**LOC100194034 Peroxidase in Zea mays [B4FH68]**

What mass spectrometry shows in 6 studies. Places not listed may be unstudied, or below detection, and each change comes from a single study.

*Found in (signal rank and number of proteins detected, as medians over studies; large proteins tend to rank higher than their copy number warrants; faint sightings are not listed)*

callus: no. 37 of 1400 (1 study)
root: no. 130 of 1000 (4 studies, 72 to 190)
leaf: no. 740 of 1500 (1 study)
root (Zea mays with Herbaspirillum seropedicae): no. 670 of 1000 (1 study)

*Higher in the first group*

callus induced in culture from immature zygotic embryos of maize Tuxpeño VS-535 vs immature zygotic embryos of maize Tuxpeño VS-535; callus induced from immature embryo (one month) vs immature embryo: quantified only in Callus from immature (n=3)
callus induced in culture from mature zygotic embryos of maize Tuxpeño VS-535 vs mature zygotic embryos of maize Tuxpeño VS-535; callus induced from mature embryo (one month) vs mature embryo: quantified only in Callus from mature (n=3)
leaves of popcorn maize seedlings of the osmotic-sensitive inbred line 1877-3; PEG osmotic stress vs control in sensitive line: 3.2× (n=3)

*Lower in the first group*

roots of maize seedlings (var. Dekalb 7815) grown in CaCl2 solution; Herbaspirillum seropedicae HRC54 inoculation vs uninoculated: 1.6× (n=3)